Title: ST6GALNAC3 – Alpha-N-acetylgalactosaminide alpha-2,6-sialyltransferase 3 in Homo sapiens

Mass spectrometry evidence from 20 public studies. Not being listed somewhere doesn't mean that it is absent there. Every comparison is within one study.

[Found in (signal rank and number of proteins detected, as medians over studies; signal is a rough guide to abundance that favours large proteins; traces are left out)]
blastocyst: no. 1600 of 5800 (1 study)
kidney organoids: no. 1600 of 4200 (1 study)
aortic endothelial cells: no. 3000 of 8600 (1 study)
liver endothelial cells: no. 3700 of 8400 (1 study)
brain endothelial cells: no. 3800 of 8500 (1 study)
HUVEC: no. 3600 of 7300 (2 studies, 3400 to 3800)
kidney endothelial cells: no. 4000 of 8500 (1 study)
cardiac endothelial cells: no. 4000 of 8400 (1 study)
placenta barrier model: no. 3900 of 7000 (1 study)
lung endothelial cells: no. 4300 of 8500 (1 study)
blood outgrowth endothelial cells: no. 4300 of 8300 (1 study)
D283 Med cells: no. 4800 of 9600 (1 study)
induced pluripotent stem cells: no. 4300 of 7300 (1 study)
iPSC-derived endothelial cells: no. 4300 of 6700 (1 study)
iPSC-derived neurons: no. 4500 of 6600 (1 study)
endothelial colony forming cells: no. 5700 of 8300 (1 study)

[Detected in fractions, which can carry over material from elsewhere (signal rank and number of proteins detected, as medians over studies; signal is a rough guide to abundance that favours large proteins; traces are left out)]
HEK293T cells, extracellular vesicles: no. 510 of 2500 (1 study)
SK-N-AS cells, plasma membrane: no. 1100 of 4400 (1 study)

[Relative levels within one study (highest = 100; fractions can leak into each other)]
SH-4 cells 100, SK-MEL-3 cells 31, G-361 cells 29, SK-MEL-1 cells 22, down to RPMI-7951 cells 1

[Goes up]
triciribine (24 h) vs DMSO (24 h), in human KASUMI-2 acute lymphoblastic leukemia cells: 1.4x (n=4)
laminar vs oscillatory shear stress, in human umbilical vein endothelial cells (HUVEC) cultured under flow or static conditions: 1.8x (n=4)

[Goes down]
replicative senescence vs proliferative, in human IMR90 lung fibroblasts: quantified only in Proliferative (n=4)
day 4 vs day 0 of neuronal differentiation, in H9 human embryonic stem cells differentiating into induced neurons by NGN2 induction: 1.6x (n=2)
day 6 vs day 0 of neuronal differentiation, in H9 human embryonic stem cells differentiating into induced neurons by NGN2 induction: 1.6x (n=2)
day 8 vs day 0 of neuronal differentiation, in H9 human embryonic stem cells differentiating into induced neurons by NGN2 induction: 2.2x (n=2)
day 10 vs day 0 of neuronal differentiation, in H9 human embryonic stem cells differentiating into induced neurons by NGN2 induction: 2x (n=2)
day 12 vs day 0 of neuronal differentiation, in H9 human embryonic stem cells differentiating into induced neurons by NGN2 induction: 2.6x (n=2)
day 17 of differentiation vs day 0, in human induced pluripotent stem cells differentiated into keratinocytes in culture: quantified only in Day 0 (n=5)
chronic BRAF-inhibitor resistant vs parental, both DMSO-treated, in human K029A melanoma cells: 6.5x (n=3)
day 34 vs day 22 of differentiation, in kidney organoids differentiated from human induced pluripotent stem cells: 9.1x (n=3)
differentiation for 10 days vs undifferentiated, wild type, in human SH-SY5Y neuroblastoma cells: 1.7x (n=3)

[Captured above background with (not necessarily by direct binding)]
with hydroxylamine vs without hydroxylamine, in acyl-biotin exchange pull-downs from human HEK293T cells: 4.7x (n=2)
mEGFP-SEC22B pull-down vs mEGFP alone pull-down, in GFP-Trap pull-downs from lentivirally transduced human HUVECs: quantified only in SEC22B-GFP (n=3)